== MATN2 (MATN2 protein) in Bos taurus ==

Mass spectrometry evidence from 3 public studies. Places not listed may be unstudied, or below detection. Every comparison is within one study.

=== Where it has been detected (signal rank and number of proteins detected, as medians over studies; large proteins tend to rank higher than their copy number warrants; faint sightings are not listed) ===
* anterior pituitary | rank 2100 of 3800 (1 study)

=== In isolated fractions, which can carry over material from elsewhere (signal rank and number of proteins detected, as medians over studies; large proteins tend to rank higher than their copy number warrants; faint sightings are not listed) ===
* ovarian cortex, decellularized extracellular matrix | rank 240 of 1900 (1 study)
* ovarian medulla, decellularized extracellular matrix | rank 340 of 2200 (1 study)
* endometrium, decellularized extracellular matrix | rank 380 of 1900 (1 study)
* oviduct, decellularized extracellular matrix | rank 560 of 2500 (1 study)

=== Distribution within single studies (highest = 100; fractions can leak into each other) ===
* ovarian cortex decellularized extracellular matrix 100, ovarian medulla decellularized extracellular matrix 57, endometrium decellularized extracellular matrix 46, oviduct decellularized extracellular matrix 32

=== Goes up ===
* culture medium of knee articular cartilage explants from 1-2-week-old calves | injury plus cytokines vs untreated | 2x (n=3)

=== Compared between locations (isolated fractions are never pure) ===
* Bos taurus decellularized extracellular matrix | ovarian cortex vs ovarian medulla | 1.6x higher (n=10)